NET1D (Protein NETWORKED 1D) in Arabidopsis thaliana

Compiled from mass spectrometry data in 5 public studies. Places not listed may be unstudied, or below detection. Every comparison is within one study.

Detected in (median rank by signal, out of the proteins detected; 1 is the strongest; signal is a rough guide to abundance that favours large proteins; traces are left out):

whole plant | #3300 of 7700 (2 studies, 2200 to 4300)

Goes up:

carbon starvation vs control with carbon — Arabidopsis thaliana Col-0 plants — 1.8× (n=4)

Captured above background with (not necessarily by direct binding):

TurboID-ROP6 pull-down vs TurboID-YFP alone, both mock-treated — streptavidin pull-downs from 7-day-old Arabidopsis thaliana seedlings expressing TurboID-Venus-ROP6 vs streptavidin pull-downs from 7-day-old Arabidopsis thaliana seedlings expressing TurboID-YFP — 5× (n=3)

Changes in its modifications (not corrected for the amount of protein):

K1636 ubiquitination (K-ε-GG) (F4HZB5): dexamethasone (10 µM, 6 h, VND7 induction) vs mock, in VND7-VP16-GR line — 10-day-old Arabidopsis thaliana seedlings — 2.1× higher (n=4)
S1529 phosphorylation (F4HZB5): phosphite vs phosphate-starved — Arabidopsis thaliana suspension cell cultures — 4× lower (n=3)
S1732 phosphorylation (F4HZB5): phosphate vs phosphate-starved — Arabidopsis thaliana suspension cell cultures — quantified only in starved (n=4)